== Xenopus laevis 26S proteasome regulatory subunit 8 (psmc5.L) ==

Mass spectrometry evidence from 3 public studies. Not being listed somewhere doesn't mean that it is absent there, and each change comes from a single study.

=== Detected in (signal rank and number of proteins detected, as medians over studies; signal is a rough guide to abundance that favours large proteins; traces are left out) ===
• oocytes  #270 of 5100 (1 study)

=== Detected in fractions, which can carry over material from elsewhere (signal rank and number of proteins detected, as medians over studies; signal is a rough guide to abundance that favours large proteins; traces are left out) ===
• egg extract, sucrose gradient fraction  #84 of 2000 (1 study)
• D11 blastomere, aspirated subcellular portion  #290 of 1200 (1 study)